**Drosophila melanogaster LMBR1 domain-containing protein 2 homolog (CG8135)**

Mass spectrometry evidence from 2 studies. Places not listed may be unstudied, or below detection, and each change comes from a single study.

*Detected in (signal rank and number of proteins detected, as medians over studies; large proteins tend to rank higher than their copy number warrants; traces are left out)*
  S2R+ cells  rank 2300 of 4200 (1 study)
  testis  rank 3800 of 5700 (1 study)

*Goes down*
  Fl(2)d knockdown vs lacZ control knockdown [Drosophila S2R+ cells]: 1.8x (n=4)